Water-soluble vitamins in ileal contents of mice on a low-protein, low-fat diet versus an isocaloric control diet

Weanling female C57BL/6 mice were fed either a low-protein, low-fat diet, used to model undernutrition, or an isocaloric control diet for three weeks. The contents of the terminal ileum were then collected at six weeks of age and a targeted panel of B vitamins was measured by LC-MS. Luminal vitamin levels reflect what the diet supplies, what the host absorbs and what gut bacteria make or consume.

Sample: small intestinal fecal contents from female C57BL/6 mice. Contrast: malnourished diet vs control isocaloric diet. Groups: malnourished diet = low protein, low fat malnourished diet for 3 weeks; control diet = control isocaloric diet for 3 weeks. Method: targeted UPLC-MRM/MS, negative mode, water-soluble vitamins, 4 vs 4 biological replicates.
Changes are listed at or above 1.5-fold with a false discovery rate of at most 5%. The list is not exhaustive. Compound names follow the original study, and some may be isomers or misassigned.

Of 9 compounds compared, 2 were higher and 4 lower in “malnourished diet” than in “control diet”.

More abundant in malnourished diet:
molecule,fold_change,consistent_replicates
Pantothenic acid,4.4×,4/4
Biotin,1.9×,4/4

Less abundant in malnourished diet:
name,fold_change,consistent_replicates
Thiamine,7×,4/4
Pyridoxine,3.8×,4/4
Pyridoxamine,3.5×,4/4
Pyridoxal,2.5×,4/4

Thiamine and three free forms of vitamin B6 (pyridoxine, pyridoxamine, pyridoxal) are lower in the undernourished mice. Pantothenic acid and biotin are higher. Both of these can be made by gut bacteria, but the two diets may also differ in vitamin content, so the shift cannot be assigned to host or microbes from these data.